Title: Proteasome subunit beta type (pbs-1), Caenorhabditis elegans

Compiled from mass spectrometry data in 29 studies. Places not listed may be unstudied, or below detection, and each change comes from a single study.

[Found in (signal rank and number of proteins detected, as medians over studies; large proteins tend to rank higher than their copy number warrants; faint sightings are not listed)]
- embryo — #280 of 1900 (1 study)
- whole body — #500 of 4700 (7 studies, 170 to 740)
- dauer larva — #420 of 3100 (1 study)
- whole worm — #310 of 1400 (1 study)
- whole animal — #680 of 4700 (4 studies, 490 to 740)
- gonad — #530 of 2500 (1 study)
- larva — #620 of 3300 (1 study)
- whole organism — #720 of 4100 (6 studies, 350 to 1400)
- adult worm — #520 of 2100 (1 study)
- germline — #380 of 720 (1 study)
- young adult — #1200 of 4900 (3 studies, 440 to 1700)
- intestine — #850 of 2100 (1 study)
- L4 larva — #780 of 1700 (1 study)

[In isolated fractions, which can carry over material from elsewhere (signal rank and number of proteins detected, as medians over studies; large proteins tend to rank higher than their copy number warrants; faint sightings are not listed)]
- whole-animal lysate, insoluble fraction — #220 of 2700 (1 study)
- whole-animal lysate, soluble fraction — #510 of 4000 (1 study)
- whole animal, insoluble fraction — #590 of 3900 (1 study)

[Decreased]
- adult day 5 vs adult day 1 — single whole adult Caenorhabditis elegans worms — 1.6× (n=11)
- L3 larvae (exiting dauer) vs dauer larvae — whole daf-2(e1370) mutant Caenorhabditis elegans larvae — 1.9× (n=3)

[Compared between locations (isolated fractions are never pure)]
- gonad vs intestine, single-worm tissue — Caenorhabditis elegans — 1.9× higher (n=6)
- gonad vs intestine, tissue pooled from five worms — Caenorhabditis elegans — 1.8× higher (n=4)